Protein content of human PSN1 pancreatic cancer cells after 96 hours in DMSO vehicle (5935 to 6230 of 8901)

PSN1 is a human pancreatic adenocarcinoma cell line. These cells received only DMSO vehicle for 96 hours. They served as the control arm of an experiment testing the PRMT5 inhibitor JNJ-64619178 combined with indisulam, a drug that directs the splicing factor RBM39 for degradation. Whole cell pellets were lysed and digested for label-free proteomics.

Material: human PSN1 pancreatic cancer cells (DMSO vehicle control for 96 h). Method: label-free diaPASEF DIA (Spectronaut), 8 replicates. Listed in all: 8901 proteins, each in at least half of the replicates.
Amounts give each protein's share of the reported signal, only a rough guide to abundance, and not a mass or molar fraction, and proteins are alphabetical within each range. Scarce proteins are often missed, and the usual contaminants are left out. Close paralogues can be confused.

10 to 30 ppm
- DNA helicase (A0A494C100)
- ATP-binding cassette sub-family A member 6 (ABCA6)
- ATP-binding cassette sub-family C member 3 (ABCC3)
- sn-1-specific diacylglycerol lipase ABHD11 (ABHD11)
- (Lyso)-N-acylphosphatidylethanolamine lipase (ABHD4)
- Adrenocortical dysplasia protein homolog (ACD)
- Acylphosphatase-2 (ACYP2)
- Adiponectin receptor protein 1 (ADIPOR1)
- Adenylosuccinate synthetase isozyme 1 (ADSS1)
- Aftiphilin (AFTPH)
- N(4)-(beta-N-acetylglucosaminyl)-L-asparaginase (AGA)
- AMMECR1-like protein (AMMECR1L)
- Ankyrin repeat and MYND domain-containing protein 2 (ANKMY2)
- Ankyrin repeat domain-containing protein 22 (ANKRD22)
- AP-4 complex subunit epsilon-1 (AP4E1)
- Apoptotic protease-activating factor 1 (APAF1)
- Amyloid beta precursor like protein 2 (APLP2)
- Apolipoprotein E (APOE)
- AT-rich interactive domain-containing protein 3A (ARID3A)
- ADP-ribosylation factor-like protein 10 (ARL10)
- Ankyrin repeat and SOCS box protein 3 (ASB3)
- Putative Polycomb group protein ASXL2 (ASXL2)
- Activating transcription factor 7-interacting protein 1 (ATF7IP)
- Autophagy-related protein 101 (ATG101)
- Sodium/potassium-transporting ATPase subunit alpha-3 (ATP1A3)
- Sarcoplasmic/endoplasmic reticulum calcium ATPase 3 (ATP2A3)
- Baculoviral IAP repeat-containing protein 2 (BIRC2)
- Biogenesis of lysosome-related organelles complex 1 subunit 3 (BLOC1S3)
- BolA-like protein 3 (BOLA3)
- BLOC-1-related complex subunit 7 (BORCS7)
- Bisphosphoglycerate mutase (BPGM)
- Ester hydrolase C11orf54 (C11orf54)
- Uncharacterized protein C14orf119 (C14orf119)
- Protein C19orf12 (C19orf12)
- Phospholipid transfer protein C2CD2L (C2CD2L)
- Mitochondrial protein C2orf69 (C2orf69)
- Carbonic anhydrase 13 (CA13)
- Splicing factor Cactin (CACTIN)
- Calcium-binding and coiled-coil domain-containing protein 2 (CALCOCO2)
- Calcium homeostasis modulator protein 2 (CALHM2)
- Calcium/calmodulin-dependent protein kinase type 1D (CAMK1D)
- Adenylyl cyclase-associated protein 2 (CAP2)
- Coiled-coil domain-containing protein 90B, mitochondrial (CCDC90B)
- Coiled-coil domain-containing protein 97 (CCDC97)
- CD82 antigen (CD82)
- Centromere protein Q (CENPQ)
- Centrosomal protein 350 (CEP350)
- Centrosomal protein of 97 kDa (CEP97)
- Cingulin-like protein 1 (CGNL1)
- Small ribosomal subunit protein mS37 (CHCHD1)
- Serine/threonine-protein kinase Chk1 (CHEK1)
- Serine/threonine-protein kinase Chk2 (CHEK2)
- Protein Churchill (CHURC1)
- Corepressor interacting with RBPJ 1 (CIR1)
- CDGSH iron-sulfur domain-containing protein 1 (CISD1)
- Claudin domain containing 1 (CLDND1)
- Chloride intracellular channel protein 6 (CLIC6)
- Dual specificity protein kinase CLK3 (CLK3)
- CCR4-NOT transcription complex subunit 4 (CNOT4)
- CCR4-NOT transcription complex subunit 6 (CNOT6)
- Collagen alpha-1(XVIII) chain (COL18A1)
- COMM domain-containing protein 8 (COMMD8)
- Ceramide-1-phosphate transfer protein (CPTP)
- Death domain-containing protein CRADD (CRADD)
- Cysteine-rich PDZ-binding protein (CRIPT)
- D-2-hydroxyglutarate dehydrogenase, mitochondrial (D2HGDH)
- Death-associated protein kinase 3 (DAPK3)
- Differentially expressed in FDCP 6 homolog (DEF6)
- Diacylglycerol O-acyltransferase 1 (DGAT1)
- Dehydrodolichyl diphosphate synthase complex subunit DHDDS (DHDDS)
- Protein kintoun (DNAAF2)
- Dipeptidyl peptidase 8 (DPP8)
- Dysbindin (DTNBP1)
- tRNA-dihydrouridine(16/17) synthase [NAD(P)(+)]-like (DUS1L)
- RNA/RNP complex-1-interacting phosphatase (DUSP11)
- Dual specificity protein phosphatase 14 (DUSP14)
- Dymeclin (DYM)
- Dual specificity tyrosine-phosphorylation-regulated kinase 1A (DYRK1A)
- Transcription factor E2F3 (E2F3)
- EEF1A lysine methyltransferase 2 (EEF1AKMT2)
- Ephrin-A5 (EFNA5)
- Ephrin-B1 (EFNB1)
- Embigin (EMB)
- Enhancer of polycomb homolog 1 (EPC1)
- ERO1-like protein beta (ERO1B)
- Separin (ESPL1)
- ETS translocation variant 5 (ETV5)
- Protein FAM83G (FAM83G)
- Fanconi-associated nuclease 1 (FAN1)
- Fanconi anemia group D2 protein (FANCD2)
- F-box only protein 11 (FBXO11)
- F-box only protein 30 (FBXO30)
- Protein fem-1 homolog B (FEM1B)
- Peptidyl-prolyl cis-trans isomerase FKBP14 (FKBP14)
- Forkhead box protein J3 (FOXJ3)
- Fibronectin type III and SPRY domain-containing protein 1 (FSD1)
- Gamma-aminobutyric acid receptor-associated protein-like 2 (GABARAPL2)
- Gigaxonin (GAN)
- GDP-D-glucose phosphorylase 1 (GDPGP1)
- Guided entry of tail-anchored proteins factor 1 (GET1)
- GRB10-interacting GYF protein 1 (GIGYF1)
- Glycosylated lysosomal membrane protein (GLMP)
- Ganglioside GM2 activator (GM2A)
- HEAT repeat-containing protein 5A (HEATR5A)
- Homocysteine-responsive endoplasmic reticulum-resident ubiquitin-like domain member 1 protein (HERPUD1)
- Protein HID1 (HID1)
- Little elongation complex subunit 2 (ICE2)
- Interferon-induced protein with tetratricopeptide repeats 2 (IFIT2)
- Intraflagellar transport protein 122 homolog (IFT122)
- Intraflagellar transport protein 46 homolog (IFT46)
- Interleukin-17 receptor A (IL17RA)
- Interleukin-18 receptor 1 (IL18R1)
- Inositol monophosphatase 2 (IMPA2)
- Protein IMPACT (IMPACT)
- Phosphatidylinositol polyphosphate 5-phosphatase type IV (INPP5E)
- Ras GTPase-activating-like protein IQGAP2 (IQGAP2)
- Iron-sulfur cluster assembly enzyme ISCU (ISCU)
- KAT8 regulatory NSL complex subunit 2 (KANSL2)
- Cysteine-rich protein 2-binding protein (KAT14)
- Histone acetyltransferase KAT2A (KAT2A)
- BTB/POZ domain-containing protein KCTD15 (KCTD15)
- BTB/POZ domain-containing protein KCTD9 (KCTD9)
- Lysine-specific demethylase 5B (KDM5B)
- Protein KHNYN (KHNYN)
- Uncharacterized protein KIAA2013 (KIAA2013)
- Mast/stem cell growth factor receptor Kit (KIT)
- Kelch-like protein 29 (KLHL29)
- Kelch-like protein 5 (KLHL5)
- Lethal(3)malignant brain tumor-like protein 3 (L3MBTL3)
- Neutrophil gelatinase-associated lipocalin (LCN2)
- Galectin-related protein (LGALSL)
- LIM domain transcription factor LMO4 (LMO4)
- Acyl-CoA:lysophosphatidylglycerol acyltransferase 1 (LPGAT1)
- Mitogen-activated protein kinase 12 (MAPK12)
- Myoglobin (MB)
- Methyl-CpG-binding domain protein 2 (MBD2)
- Membrane-bound glycerophospholipid O-acyltransferase 2 (MBOAT2)
- Microspherule protein 1 (MCRS1)
- Calcium uniporter regulatory subunit MCUb, mitochondrial (MCUB)
- Mediator of RNA polymerase II transcription subunit 20 (MED20)
- Mediator of RNA polymerase II transcription subunit 30 (MED30)
- Protein-L-histidine N-pros-methyltransferase (METTL9)
- MAP kinase-interacting serine/threonine-protein kinase 1 (MKNK1)
- Myeloid leukemia factor 2 (MLF2)
- Mitochondrial inner membrane protein Mpv17 (MPV17)
- Male-specific lethal 1 homolog (MSL1)
- E3 ubiquitin-protein ligase MSL2 (MSL2)
- Microtubule cross-linking factor 2 (MTCL2)
- 5-taurinomethyluridine-[tRNA] synthase subunit MTO1, mitochondrial (MTO1)
- Protein MTSS 2 (MTSS2)
- Mitotic-spindle organizing protein 2B (MZT2B)
- Neurobeachin-like protein 1 (NBEAL1)
- Nck-associated protein 5-like (NCKAP5L)
- Neuronal calcium sensor 1 (NCS1)
- Ephexin-1 (NGEF)
- NF-kappa-B-activating protein (NKAP)
- Dehydrodolichyl diphosphate synthase complex subunit NUS1 (NUS1)
- Nucleolar and spindle-associated protein 1 (NUSAP1)
- Mimecan (OGN)
- Origin recognition complex subunit 6 (ORC6)
- Oxysterol-binding protein 2 (OSBP2)
- Ubiquitin thioesterase OTUB2 (OTUB2)
- P2X purinoceptor 4 (P2RX4)
- Membrane progestin receptor gamma (PAQR5)
- Protein mono-ADP-ribosyltransferase PARP9 (PARP9)
- Polycomb group RING finger protein 1 (PCGF1)
- Polycomb group RING finger protein 2 (PCGF2)
- Pecanex-like protein 3 (PCNX3)
- Programmed cell death protein 2 (PDCD2)
- Programmed cell death protein 7 (PDCD7)
- High affinity cAMP-specific and IBMX-insensitive 3',5'-cyclic phosphodiesterase 8A (PDE8A)
- Peroxisomal membrane protein PEX13 (PEX13)
- E3 SUMO-protein ligase PIAS2 (PIAS2)
- Phosphatidylinositol 4,5-bisphosphate 3-kinase catalytic subunit alpha isoform (PIK3CA)
- 1-phosphatidylinositol 3-phosphate 5-kinase (PIKFYVE)
- E3 ubiquitin-protein ligase Praja-1 (PJA1)
- Phospholipase A and acyltransferase 3 (PLAAT3)
- Urokinase-type plasminogen activator (PLAU)
- Putative phospholipase B-like 2 (PLBD2)
- 1-phosphatidylinositol 4,5-bisphosphate phosphodiesterase beta-1 (PLCB1)
- Puratrophin-1 (PLEKHG4)
- DNA-directed RNA polymerase III subunit RPC8 (POLR3H)
- Proteasome maturation protein (POMP)
- Protein-serine O-palmitoleoyltransferase porcupine (PORCN)
- Peroxisome proliferator-activated receptor gamma (PPARG)
- Phosphopantothenoylcysteine decarboxylase (PPCDC)
- Serine/threonine-protein phosphatase 2B catalytic subunit beta isoform (PPP3CB)
- PR domain zinc finger protein 10 (PRDM10)
- Protein kinase C zeta type (PRKCZ)
- Proteasome assembly chaperone 4 (PSMG4)
- Glutamyl-tRNA(Gln) amidotransferase subunit A, mitochondrial (QRSL1)
- Ras-related protein Rab-33B (RAB33B)
- Ras-related protein Rab-3A (RAB3A)
- Cell cycle checkpoint protein RAD1 (RAD1)
- DNA repair protein RAD51 homolog 3 (RAD51C)
- Rap guanine nucleotide exchange factor 2 (RAPGEF2)
- Ras association domain-containing protein 8 (RASSF8)
- Ribonucleoprotein PTB-binding 2 (RAVER2)
- RB1-inducible coiled-coil protein 1 (RB1CC1)
- Putative ribosome-binding factor A, mitochondrial (RBFA)
- RNA-binding protein 7 (RBM7)
- Transcription factor RelB (RELB)
- Arginine-glutamic acid dipeptide repeats protein (RERE)
- Retroelement silencing factor 1 (RESF1)
- RILP-like protein 1 (RILPL1)
- Rho-related GTP-binding protein RhoE (RND3)
- E3 ubiquitin-protein ligase RNF146 (RNF146)
- Protein SCAI (SCAI)
- Stearoyl-CoA desaturase (SCD)
- SEC14-like protein 1 (SEC14L1)
- Selenocysteine insertion sequence-binding protein 2-like (SECISBP2L)
- Protein adenylyltransferase SelO, mitochondrial (SELENOO)
- Sestrin-2 (SESN2)
- SH2B adapter protein 3 (SH2B3)
- NAD-dependent protein deacetylase sirtuin-1 (SIRT1)
- Monocarboxylate transporter 2 (SLC16A7)
- Solute carrier family 25 member 16 (SLC25A16)
- Mitochondrial glutathione transporter SLC25A40 (SLC25A40)
- Solute carrier family 2, facilitated glucose transporter member 6 (SLC2A6)
- CMP-sialic acid transporter (SLC35A1)
- Solute carrier family 35 member F6 (SLC35F6)
- Sodium-coupled neutral amino acid transporter 7 (SLC38A7)
- Solute carrier family 49 member 4 (SLC49A4)
- Solute carrier family 52, riboflavin transporter, member 2 (SLC52A2)
- Cationic amino acid transporter 2 (SLC7A2)
- Small integral membrane protein 15 (SMIM15)
- snRNA-activating protein complex subunit 4 (SNAPC4)
- Transcription factor Sp1 (SP1)
- Transcription factor Sp3 (SP3)
- Kinetochore protein Spc24 (SPC24)
- Protein SPT2 homolog (SPTY2D1)
- Serine/threonine-protein kinase 16 (STK16)
- Syntaxin-binding protein 4 (STXBP4)
- Syntaxin-binding protein 5 (STXBP5)
- Formylglycine-generating enzyme (SUMF1)
- STAGA complex 65 subunit gamma (SUPT7L)
- Synaptogyrin-3 (SYNGR3)
- Synaptojanin-1 (SYNJ1)
- Transcription initiation factor TFIID subunit 10 (TAF10)
- TRPM8 channel-associated factor 1 (TCAF1)
- Transcription elongation factor A protein-like 5 (TCEAL5/TCEAL3)
- Transcription factor 7-like 2 (TCF7L2)
- Transcobalamin-1 (TCN1)
- THAP domain-containing protein 11 (THAP11)
- U6 snRNA (guanine-N(2))-methyltransferase THUMPD2 (THUMPD2)
- Toll-like receptor 3 (TLR3)
- Transmembrane channel-like protein 6 (TMC6)
- Transmembrane protein 120B (TMEM120B)
- Transmembrane protein 168 (TMEM168)
- Transmembrane protein 186 (TMEM186)
- Transmembrane protein 223 (TMEM223)
- Transmembrane protein 50A (TMEM50A)
- Meckelin (TMEM67)
- Tumor necrosis factor alpha-induced protein 8 (TNFAIP8)
- Trinucleotide repeat-containing gene 6A protein (TNRC6A)
- Trinucleotide repeat-containing gene 6B protein (TNRC6B)
- Taperin (TPRN)
- TNF receptor-associated factor 6 (TRAF6)
- Trafficking protein particle complex subunit 2-like protein (TRAPPC2L)
- E3 ubiquitin-protein ligase TRIM36 (TRIM36)
- tRNA wybutosine-synthesizing protein 2 homolog (TRMT12)
- Tsukushi (TSKU)
- 18S rRNA aminocarboxypropyltransferase (TSR3)
- E3 ubiquitin-protein ligase TTC3 (TTC3)
- Tubulin--tyrosine ligase (TTL)
- Tubulin beta-8 chain (TUBB8)
- Tubby-related protein 3 (TULP3)
- Terminal uridylyltransferase 4 (TUT4)
- Ubiquitin-conjugating enzyme E2 C (UBE2C)
- Ubiquitin-protein ligase E3B (UBE3B)
- Ubinuclein-1 (UBN1)
- Ubiquitin-conjugating enzyme E2 variant 3 (UEVLD)
- Ceramide glucosyltransferase (UGCG)
- Protein unc-13 homolog D (UNC13D)
- Protein unc-93 homolog B1 (UNC93B1)
- Upstream stimulatory factor 2 (USF2)
- UDP-glucuronic acid decarboxylase 1 (UXS1)
- Vang-like protein 1 (VANGL1)
- Vezatin (VEZT)
- Vacuolar protein sorting-associated protein 41 homolog (VPS41)
- Serine/threonine-protein kinase VRK3 (VRK3)
- WD repeat and FYVE domain-containing protein 3 (WDFY3)
- WD repeat-containing protein 19 (WDR19)
- WD repeat-containing protein 7 (WDR7)
- WD repeat domain phosphoinositide-interacting protein 2 (WIPI2)
- Solute carrier family 53 member 1 (XPR1)
- Zinc finger and BTB domain-containing protein 7A (ZBTB7A)
- Endoribonuclease ZC3H12A (ZC3H12A)
- Zinc finger CCCH domain-containing protein 8 (ZC3H8)
- Zinc finger CCHC domain-containing protein 24 (ZCCHC24)
- Zinc finger CCHC-type and RNA-binding motif-containing protein 1 (ZCRB1)
- Palmitoyltransferase ZDHHC13 (ZDHHC13)
- AN1-type zinc finger protein 1 (ZFAND1)
- Zinc finger protein 281 (ZNF281)
- Zinc finger protein 316 (ZNF316)
- Zinc finger protein 581 (ZNF581)